**P4HB Protein disulfide-isomerase in Bos taurus**

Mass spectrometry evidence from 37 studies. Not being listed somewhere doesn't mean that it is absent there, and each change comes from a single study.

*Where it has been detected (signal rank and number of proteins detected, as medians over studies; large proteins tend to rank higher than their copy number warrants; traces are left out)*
  testis [no. 5 of 4400 (1 study)]
  granulosa cells [no. 11 of 4100 (1 study)]
  submandibular gland [no. 18 of 3100 (1 study)]
  cumulus cells [no. 15 of 2100 (1 study)]
  8-12 cell embryo [no. 26 of 1600 (1 study)]
  4-6 cell embryo [no. 29 of 1600 (1 study)]
  MDBK cells (Bos taurus with Caprine alphaherpesvirus 1) [no. 41 of 3100 (1 study)]
  embryo [no. 34 of 1700 (1 study)]
  corpus luteum [no. 35 of 1700 (1 study)]
  endometrial epithelial cells [no. 41 of 1700 (1 study)]
  MDBK cells [no. 59 of 3100 (1 study)]
  oocytes [no. 28 of 700 (2 studies, 18 to 38)]
  myoblasts [no. 81 of 4800 (1 study)]
  anterior pituitary [no. 83 of 3800 (1 study)]
  rumen epithelium [no. 78 of 3000 (1 study)]
  blastocyst [no. 67 of 2200 (2 studies, 55 to 79)]
  arcuate nucleus [no. 97 of 4300 (1 study)]
  kidney [no. 140 of 5200 (1 study)]
  rumen wall [no. 51 of 560 (1 study)]
  milk somatic cells [no. 140 of 1500 (1 study)]
  liver [no. 100 of 720 (1 study)]
  long bone [no. 55 of 90 (1 study)]
  milk (Bos mutus with Bos taurus) [no. 140 of 410 (1 study)]
  skeletal muscle [no. 220 of 940 (1 study)]
  foodcrust [no. 120 of 230 (1 study)]
  milk [no. 180 of 410 (2 studies, 130 to 240)]
  kefir (microbial community with Bos taurus) [no. 220 of 390 (1 study)]
  longissimus thoracis muscle [no. 300 of 600 (1 study)]
  cerebral cortex [no. 440 of 1200 (1 study)]
  cottage cheese (microbial community with Bos taurus) [no. 370 of 700 (1 study)]
  yogurt (microbial community with Bos taurus) [no. 380 of 580 (1 study)]
  sperm [no. 1400 of 2500 (1 study)]

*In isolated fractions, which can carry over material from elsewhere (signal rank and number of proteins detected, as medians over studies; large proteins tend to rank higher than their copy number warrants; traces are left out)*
  articular cartilage, culture medium [no. 27 of 470 (1 study)]
  liver, membranes [no. 59 of 1000 (1 study)]
  bone, guanidine HCl extract [no. 60 of 620 (1 study)]
  bone, hydroxylamine extract [no. 70 of 410 (1 study)]
  BL20 cells, extracellular vesicles (Bos taurus with Theileria annulata) [no. 120 of 810 (1 study)]
  bone, hydroxylamine extract of residue [no. 71 of 290 (1 study)]
  rod outer segments, membranes [no. 260 of 2900 (1 study)]
  oviduct, decellularized extracellular matrix [no. 250 of 2500 (1 study)]
  endometrium, decellularized extracellular matrix [no. 230 of 1900 (1 study)]
  uterine fluid, extracellular vesicles [no. 190 of 1200 (1 study)]
  ovarian medulla, decellularized extracellular matrix [no. 290 of 2200 (1 study)]
  ovarian cortex, decellularized extracellular matrix [no. 340 of 1900 (1 study)]
  heart, mitochondria [no. 640 of 3500 (1 study)]

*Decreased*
  small extracellular vesicles isolated by ultracentrifugation from foetal bovine serum; heat inactivation after EV depletion vs no heat inactivation: 1.6x (n=3)

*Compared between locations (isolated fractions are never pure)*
  soluble fraction of lens cortex fiber cells from bovine lenses; outer cortex region 1 vs outer cortex region 2: 6.4x higher (n=4)